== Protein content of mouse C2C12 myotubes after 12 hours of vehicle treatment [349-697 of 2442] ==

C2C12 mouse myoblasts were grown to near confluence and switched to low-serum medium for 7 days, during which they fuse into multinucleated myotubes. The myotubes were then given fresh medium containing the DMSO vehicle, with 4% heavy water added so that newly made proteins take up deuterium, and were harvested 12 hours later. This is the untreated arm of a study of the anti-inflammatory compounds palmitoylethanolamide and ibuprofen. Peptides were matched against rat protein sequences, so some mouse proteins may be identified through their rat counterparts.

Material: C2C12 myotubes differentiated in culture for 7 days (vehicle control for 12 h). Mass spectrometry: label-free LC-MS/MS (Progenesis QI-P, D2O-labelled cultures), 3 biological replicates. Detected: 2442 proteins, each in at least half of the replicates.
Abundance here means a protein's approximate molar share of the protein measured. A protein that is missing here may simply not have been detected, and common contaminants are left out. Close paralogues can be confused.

Rps7: 0.056%; Hnrnpa1: 0.056%; Npm1: 0.056%; Dync1h1: 0.056%; Septin2: 0.055%; Rbm3: 0.055%; Rpl34: 0.055%; Idh2: 0.055%; Itgb1: 0.055%; Ahcy: 0.055%; Aqp5: 0.055%; Nap1l1: 0.054%; Tnnt2: 0.054%; Capns1/Capns2: 0.054%; Etfb: 0.054%; Cdc42: 0.054%; Ndufs3: 0.054%; Ppic: 0.053%; Sypl1: 0.053%; Shmt2: 0.053%; Fkbp2: 0.053%; Ddb1: 0.053%; Rab1a/Rab13/Rab26/…: 0.053%; Cct6a: 0.053%; Rpl3: 0.053%; Rhoc: 0.053%; Sh3bgrl: 0.053%; Marcks: 0.053%; Plbd2: 0.053%.
Rpl35: 0.052%; Rpl7: 0.052%; Septin7/Septin14: 0.052%; Hk1: 0.052%; Rpl23a: 0.052%; Rpl13a: 0.052%; Rpl36a: 0.052%; Psma4: 0.052%; Cdh13: 0.052%; Sptbn1/Sptb: 0.052%; Acat2: 0.051%; Ppp2ca: 0.051%; Septin9: 0.051%; Atp6v1b2/Atp6v1b1: 0.051%; Mustn1: 0.051%; Mrpl12: 0.051%; Zyx: 0.051%; Rab11b/Rab11a: 0.051%; Psmb6: 0.051%; Stom: 0.051%; Myadm: 0.051%; Kif5b/Kif5c: 0.05%; Serbp1: 0.05%; Rpl35a: 0.05%; Pygm/Pygl: 0.05%; Psmd14: 0.05%; Rpl27a: 0.05%; Capzb: 0.05%; Rpl18a: 0.049%.
Rab2a/Rab2b: 0.049%; Anxa11: 0.049%; Cct7: 0.049%; Atp5mk: 0.049%; Csrp1: 0.049%; Ctsd: 0.049%; Col12a1: 0.049%; Hgs: 0.049%; Rps11: 0.048%; Vapb: 0.048%; Prkar1a/Prkar1b: 0.048%; Sars1: 0.048%; Rpl10/Rpl10l: 0.048%; Srsf2: 0.048%; Acadvl: 0.048%; Hadhb: 0.047%; Fscn1: 0.047%; Nsdhl: 0.047%; Fus: 0.047%; Rps10: 0.047%; Plin3: 0.047%; Rps15a: 0.046%; Myh7: 0.046%; Ube2d3/Ube2d2b/Ube2d2: 0.046%; C1qbp: 0.046%; Hnrnpu: 0.046%; Akr1a1: 0.046%; Txnl1: 0.046%; Hspa4: 0.046%.
Cavin4: 0.046%; Txndc5: 0.045%; Ddx5: 0.045%; Rab14: 0.045%; Uqcrb: 0.045%; Rpl26: 0.045%; Cox6b1: 0.045%; Fkbp3: 0.045%; Lasp1: 0.045%; Atic: 0.044%; Sar1b: 0.044%; Tufm: 0.044%; Csrp3: 0.044%; Dars1: 0.044%; Rps26: 0.044%; Etf1: 0.044%; Arpc4: 0.043%; Pdlim1: 0.043%; Ube2l3: 0.043%; Fh: 0.043%; Cmpk1: 0.043%; Arf4: 0.043%; Eif2s1: 0.042%; Ppp1cb: 0.042%; Fabp3: 0.042%; Klhl40: 0.042%; Jsrp1: 0.042%; Psmd3: 0.042%; Adss1: 0.042%.
Rhoa: 0.042%; Tbca: 0.041%; Aars1: 0.041%; Rpl27: 0.041%; Rpn1: 0.041%; Ddx39b: 0.041%; Psmb5: 0.041%; Myof: 0.041%; Ppa1: 0.041%; Snrpd3: 0.041%; Acot9/Acot10: 0.041%; Kpnb1: 0.041%; Pabpc1: 0.041%; Nsfl1c: 0.041%; Ndufa4: 0.041%; Echs1: 0.041%; Flnb: 0.041%; Pdia4: 0.041%; Dnaja2: 0.041%; Psma3: 0.04%; Ndufab1: 0.04%; Esyt1: 0.04%; Eprs1: 0.04%; Erp29: 0.04%; Arpc2: 0.04%; Ckap4: 0.04%; Atp5if1: 0.04%; Scarb2: 0.04%; Sfxn3: 0.04%.
Gss: 0.04%; Cycs: 0.039%; Txndc17: 0.039%; Ptma: 0.039%; Dlat: 0.039%; Elob: 0.039%; Gpd1l: 0.039%; Rpl17: 0.039%; Vamp5: 0.039%; Rab6a/Rab6b: 0.039%; Snd1: 0.039%; Tecr: 0.038%; Cand1: 0.038%; Jpt1: 0.038%; Ywhah: 0.038%; P4ha1: 0.038%; Ybx1: 0.038%; Tmem43: 0.038%; Atp6v1a: 0.038%; Hdgf/Hdgfl3: 0.038%; Otub1: 0.038%; Vps35: 0.038%; Sdha: 0.038%; Cdv3: 0.037%; Psmc6: 0.037%; Mtpn: 0.037%; Eloc: 0.037%; Igfbp5: 0.037%; Gyg1: 0.037%.
Sh3glb1: 0.037%; Tars1: 0.037%; Eif2s3x/Eif2s3y: 0.037%; Uqcrfs1: 0.037%; Atp6v1g1: 0.037%; Ak2: 0.037%; Gamt: 0.037%; Pafah1b1: 0.037%; Psmb1: 0.036%; Gnb1/Gnb3: 0.036%; Purb: 0.036%; Nudc: 0.036%; Psmc4: 0.036%; Cacng1: 0.035%; Eif3i: 0.035%; Lap3: 0.035%; Atp1a1/Atp1a3/Atp1a4/…: 0.035%; Immt: 0.035%; Npepps: 0.035%; Gorasp2: 0.035%; Eif3a: 0.035%; Fn1: 0.035%; Glod4: 0.035%; Rab1b: 0.035%; Sparc: 0.035%; Rtn3: 0.035%; Casq1: 0.035%; Chchd3: 0.035%; Psmb4: 0.035%.
Thop1: 0.035%; Psmc5: 0.035%; Pea15: 0.034%; Sptan1/Spta1: 0.034%; Ebp: 0.034%; Psmd2: 0.034%; Psmd1: 0.034%; Adh5: 0.034%; Nap1l4: 0.034%; Arl8a: 0.034%; Tnni2: 0.034%; Acads: 0.034%; Gnai2/Gnai1/Gnal/…: 0.034%; Cd44: 0.034%; Ehd1: 0.034%; Grpel1: 0.034%; Ctsz: 0.033%; Anp32b: 0.033%; Skp1: 0.033%; Sh3bgrl3: 0.033%; Strap: 0.033%; Ctsl/Cts8: 0.033%; Pgm5: 0.033%; Tpd52l2: 0.033%; Hm13: 0.033%; Ndufb10: 0.033%; Usp5: 0.033%; Col3a1: 0.033%; Gba: 0.033%.
Abracl: 0.033%; Pacsin3: 0.033%; Acsl3: 0.033%; Mfge8: 0.032%; Uso1: 0.032%; Srsf3: 0.032%; Ktn1: 0.032%; Anxa8: 0.032%; Rps27: 0.031%; Lrrc59: 0.031%; Acadm: 0.031%; Rars1: 0.031%; Capza2: 0.031%; Akr1b8: 0.031%; Aif1l: 0.031%; Cox6c: 0.031%; Cttn: 0.031%; Nnt: 0.031%; Rtn2: 0.031%; Dctn2: 0.031%; S100a13: 0.031%; Rps15: 0.031%; Fkbp10: 0.031%; H1-0: 0.031%; Hnrnph2: 0.03%; Eif3g: 0.03%; Pfdn2: 0.03%; Uqcr10: 0.03%; Eif4b: 0.03%.
Eif3c: 0.03%; Gpc1: 0.03%; Fabp5: 0.03%; Lars1: 0.03%; Nono: 0.03%; Atp6v1e1/Atp6v1e2: 0.03%; H1-3/H1-6: 0.03%; Ttn: 0.03%; Mvp: 0.03%; Bag3: 0.03%; Idi1: 0.03%; Dnpep: 0.03%; Pdlim2: 0.029%; Gsto1/Gsto2: 0.029%; Sorbs2: 0.029%; Slc3a2: 0.029%; Ndufv1: 0.029%; Psmc2: 0.029%; Lonp1: 0.029%; Sdhb: 0.029%; Iqgap1/Iqgap2: 0.029%; Ddost: 0.029%; Asns: 0.029%; Vwa5a: 0.029%; Ephx1: 0.029%; Arpc1b: 0.029%; Capn1: 0.029%; Eif3j1: 0.029%; Snx1: 0.029%.
Fbln2: 0.029%; Vps26a: 0.029%; Cisd1: 0.029%; Ube2m: 0.028%; Gmfb/Gmfg: 0.028%; Prmt1/Prmt8: 0.028%; Ranbp1: 0.028%; Cops4: 0.028%; Pbxip1: 0.028%; Dad1: 0.028%; Hprt1: 0.028%; Khsrp: 0.028%; Aldh18a1: 0.028%; Macf1: 0.028%; Ndufb5: 0.028%; Acot7: 0.028%; Manf: 0.028%; Dynlrb1: 0.028%; Pdlim4: 0.028%; Gns: 0.027%; Oxct1: 0.027%; Snrpd2: 0.027%; Rap1b: 0.027%; Sfpq: 0.027%; Hsd17b10: 0.027%; Copa: 0.027%; Ezr: 0.027%; Aldh3a1: 0.027%; Psmd13: 0.027%.
Ogdh: 0.027%; Ctnna1: 0.027%; Sec31a: 0.027%; Mcu: 0.027%; Eif4h: 0.027%; Tmed2: 0.027%; Ola1: 0.027%; Mtdh: 0.027%; Psmd11: 0.026%; Dynll1: 0.026%; Mat2a/Mat1a: 0.026%; Plpp1: 0.026%; Rpl38: 0.026%; Rcn1: 0.026%; Aifm1: 0.026%; Ipo5/Ranbp6: 0.026%; Atox1: 0.026%; Psmd12: 0.026%; Mybbp1a: 0.026%; Lta4h: 0.026%; Slc25a24: 0.026%; Blmh: 0.026%; Sgta: 0.026%; Iars1: 0.026%; Uap1l1/Uap1: 0.026%; Mtch2: 0.026%; Map1lc3a: 0.026%; Prkaca: 0.026%; Galk1: 0.026%.
Prune1: 0.026%.